# SAUSA300_0200 – Peptide ABC transporter, ATP-binding protein, Staphylococcus aureus [A0A0H2XI71]

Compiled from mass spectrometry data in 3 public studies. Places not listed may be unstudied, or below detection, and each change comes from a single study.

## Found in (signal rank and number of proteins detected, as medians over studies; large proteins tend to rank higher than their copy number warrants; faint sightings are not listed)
cultured cells | no. 990 of 1900 (1 study)

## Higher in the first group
500 µM 2,2-dipyridyl (6 h) vs untreated, in Staphylococcus aureus USA300 LAC wild-type cells grown in TSB: 1.5x (n=3)

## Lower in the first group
6 µM L15 (5 h) vs DMSO, in Staphylococcus aureus USA300 Lac (JE2) cells: 5.1x (n=4)
6 h vs 3 h of growth, in cells of Staphylococcus aureus USA300 LAC grown in TSB: 1.6x (n=4)
16 h vs 3 h of growth, in cells of Staphylococcus aureus USA300 LAC grown in TSB: 2.9x (n=4)